Tmprss5 Transmembrane protease serine 5, Mus musculus

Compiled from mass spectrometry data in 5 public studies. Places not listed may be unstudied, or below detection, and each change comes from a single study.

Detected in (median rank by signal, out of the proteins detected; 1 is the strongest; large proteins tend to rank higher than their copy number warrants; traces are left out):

- sciatic nerve: no. 4800 of 7100 (2 studies, 4700 to 4800)
- large intestine: no. 4800 of 7300 (1 study)
- dorsal root ganglion: no. 5300 of 8800 (2 studies, 4800 to 5800)
- stomach: no. 5000 of 7100 (1 study)

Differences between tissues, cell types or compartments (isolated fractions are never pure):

- dorsal spinal cord vs dorsal root ganglia — Mus musculus — 1.5x higher (n=6)